Negative-mode metabolites in lung of sedentary adult male F344 rats

Lung tissue came from adult male Fischer 344 rats kept sedentary as controls in an endurance exercise study. Over eight weeks they spent short daily sessions on a treadmill that was not moving. Extracts were analysed by reversed-phase LC-MS in negative ion mode, which mainly captures fatty acids, organic acids, amino acids and bile acids.

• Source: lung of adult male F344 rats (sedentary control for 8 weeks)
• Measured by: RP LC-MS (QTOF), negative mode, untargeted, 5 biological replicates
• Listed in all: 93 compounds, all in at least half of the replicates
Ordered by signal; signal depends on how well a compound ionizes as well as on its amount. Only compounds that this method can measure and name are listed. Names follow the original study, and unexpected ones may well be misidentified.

1. AMP
2. FA 20:4
3. FA 18:1
4. Taurocholic acid
5. FA 22:4
6. Taurine
7. DHA
8. FA 18:2
9. FA 16:0
10. Citric acid
11. FA 18:0
12. Taurohyocholic acid
13. FA 16:1
14. FA 20:3
15. FA 22:5
16. Tryptophan
17. FA 20:1
18. EPA
19. Lactic acid
20. Uric acid
21. Phenylalanine
22. FA 18:3
23. FA 20:2
24. Tyrosine
25. Sphingosine 1-phosphate
26. Glutamic acid
27. Glycocholic acid
28. Malic acid
29. Glycohyocholic acid
30. FA 14:0
31. FA 22:3
32. FA 16:0;O
33. Taurodeoxycholic acid
34. Glutamine
35. Succinic acid
36. FA 17:0
37. FA 24:1
38. Aspartic acid
39. FA 20:0
40. Taurochenodeoxycholic acid
41. omega-Muricholic acid
42. FA 19:1
43. alpha-Muricholic acid
44. 4-Methyl-2-oxopentanoic acid
45. 2-Hydroxybutyric acid
46. Uridine
47. FA 14:1
48. Hippuric acid
49. 3-Methyl-2-oxopentanoic acid
50. 3-Hydroxybutyric acid
51. gamma-Glutamylleucine
52. Deoxycholic acid
53. FA 14:2
54. FA 17:1;O2
55. Histidine
56. FA 24:0
57. FA 14:0;O
58. FA 18:4
59. Tauro-alpha-muricholic acid or Tauro-beta-muricholic acid
60. Tauromuricholic acid
61. Tauro-alpha-muricholic acid
62. cis-Aconitic acid
63. FA 22:0
64. Hydroxyphenyllactic acid
65. FA 12:0;O
66. Xanthosine
67. Glycodeoxycholic acid
68. Serine
69. beta-Muricholic acid
70. Cholic acid
71. N-Acetylleucine
72. Ursodeoxycholic acid
73. Indoleacrylic acid
74. Hyodeoxycholic acid
75. N-Methylaspartic acid
76. 3,4-Dihydroxybenzoic acid
77. 3-Hydroxybenzoic acid
78. Glycochenodeoxycholic acid
79. Phenylacetic acid
80. Phenyllactic acid
81. Tauroursodeoxycholic acid
82. Taurohyodeoxycholic acid
83. Glycoursodeoxycholic acid
84. Deoxycytidine
85. Glycohyodeoxycholic acid
86. FA 8:0;O
87. Hydroxyindoleacetic acid
88. gamma-Glutamylisoleucine
89. Indolelactic acid
90. N-Acetylphenylalanine
91. FA 12:1
92. Kynurenic acid
93. Glutaric acid

AMP and free arachidonic acid are the most prominent signals, followed by oleic acid, taurocholic acid, adrenic acid (FA 22:4), taurine and DHA. Bile acids such as taurocholic and taurohyocholic acid probably reach the lung through its large blood content. Free fatty acids can be released from membrane lipids after tissue collection, so their abundance should be read with that in mind.